Lipid changes in Trypanosoma brucei brucei 427 bloodstream forms treated with Pathogen Box compound MMV688797

Bloodstream-form Trypanosoma brucei brucei strain 427 was cultured with 0.5 µM MMV688797, an anti-trypanosomal compound from the open-access Pathogen Box, or with DMSO for five hours. Cell pellets were extracted and analysed by reversed-phase LC-MS to look for metabolic clues to the compound's target. Lipids were assigned by accurate mass.

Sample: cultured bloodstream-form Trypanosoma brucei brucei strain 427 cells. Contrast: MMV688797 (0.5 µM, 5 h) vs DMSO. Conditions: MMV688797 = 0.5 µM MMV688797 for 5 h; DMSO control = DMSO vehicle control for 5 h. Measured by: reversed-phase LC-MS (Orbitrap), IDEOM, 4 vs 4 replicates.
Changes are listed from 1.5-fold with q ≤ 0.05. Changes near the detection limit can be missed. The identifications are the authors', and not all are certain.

Of 355 compounds compared, 50 were higher and 35 lower in “MMV688797” than in “DMSO control”.

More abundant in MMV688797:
metabolite,factor,consistent_replicates
LPE 20:2,6.7-fold,4/4
LPE 22:2,5.9-fold,4/4
PC 22:6,5.4-fold,4/4
LPC 22:5,4.9-fold,4/4
Linoleic acid,4.9-fold,4/4
LPC 20:2,4.7-fold,4/4
LPC 22:4,4.6-fold,4/4
LPC 20:3,4.5-fold,4/4
LPE 20:1,4.3-fold,4/4
PC 18:2,4.2-fold,4/4
LPC 20:4,3.8-fold,4/4
DG 34:1,3.6-fold,4/4
LPC 16:1,3.6-fold,4/4
FA 20:4,3.5-fold,4/4
LPE 22:1,3.2-fold,4/4
LPC 18:1,3.1-fold,4/4
N-Linoleoyl ethanolamine,2.9-fold,4/4
FA 22:0;O,2.8-fold,4/4
FA 20:3,2.7-fold,4/4
LPE 22:6,2.6-fold,4/4
FA 22:0,2.6-fold,4/4
LPE 16:1,2.6-fold,4/4
LPE 20:3,2.5-fold,4/4
Eicosapentaenoic acid,2.5-fold,4/4
PI 18:2,2.4-fold,4/4
LPC 22:2,2.3-fold,4/4
PC 36:4,2.3-fold,4/4
LPG 18:2,2.2-fold,4/4
LPE 22:5,2.2-fold,4/4
LPE 16:0,2.2-fold,4/4
N-Eicosatrienoyl ethanolamine,2.1-fold,4/4
PE P-42:1,2.1-fold,4/4
FA 18:1,2.1-fold,4/4
FA 16:1,2.1-fold,4/4
LPC 14:0,2-fold,4/4
LPE 22:4,2-fold,4/4
FA 22:5,1.9-fold,4/4
LPE 18:2,1.9-fold,4/4
Sphingosine,1.9-fold,4/4
LPI 22:4,1.8-fold,4/4
Cer 36:2;O2,1.8-fold,4/4
Palmitic acid,1.8-fold,4/4
LPS 18:2,1.8-fold,4/4
PE-Cer 16:1;O2/16:0,1.7-fold,4/4
LPE 20:4,1.7-fold,4/4
PE-NCer 14:1;O2/20:1,1.6-fold,4/4
PI 36:3,1.6-fold,4/4
PI 34:1,1.6-fold,4/4
Dehydroabietic acid,1.5-fold,4/4
PE-Cer 14:1;O2/20:0;O,1.5-fold,4/4

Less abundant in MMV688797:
metabolite,factor,consistent_replicates
PS O-34:1,5-fold,4/4
PC P-34:3,3.8-fold,4/4
PS O-32:0,3.1-fold,4/4
SM with a 16:0 acyl chain,3.1-fold,4/4
SM 32:2;O2,2.8-fold,4/4
SM 36:0;O2,2.7-fold,4/4
N-Palmitoyl methionine,2.7-fold,4/4
PC O-22:4,2.6-fold,4/4
LPC 24:0,2.4-fold,4/4
LPC 22:0,2.4-fold,4/4
PE-Cer 14:1;O2/22:0;O,2.3-fold,3/3
PC O-24:0,2.3-fold,4/4
CAR 16:0,2.2-fold,4/4
SM 32:0;O2,2.2-fold,4/4
LPA 18:0,2.1-fold,4/4
GD3 18:1;O2/16:0,2.1-fold,4/4
GM3 18:1;O2/16:0,2-fold,4/4
SM 18:0;O2/14:1;O,2-fold,4/4
PE P-32:1,1.9-fold,4/4
7-Dehydrocholesterol,1.9-fold,4/4
PC 42:11,1.8-fold,4/4
LPC 20:0,1.8-fold,4/4
PS 42:10,1.8-fold,4/4
PC P-38:5,1.8-fold,4/4
SM 34:2;O2,1.8-fold,4/4
PS O-40:4,1.7-fold,4/4
PC 22:6_22:6,1.7-fold,4/4
LPC 18:2,1.7-fold,4/4
PE-Cer 15:1;O2/20:0;O,1.6-fold,4/4
PC 44:11,1.6-fold,4/4
PC O-20:0,1.6-fold,4/4
Cholesterol sulfate,1.6-fold,4/4
PC 42:10,1.6-fold,4/4
PC P-38:6,1.6-fold,4/4
PS P-42:6,1.6-fold,4/4

The increases are dominated by lysophospholipids with polyunsaturated chains, along with free linoleic acid, FA 20:4 and DG 34:1, all pointing to breakdown of membrane phospholipids. Sphingomyelins, features annotated as the gangliosides GM3 and GD3, ether-linked PS and PC species, and LPC 22:0 and 24:0 go down.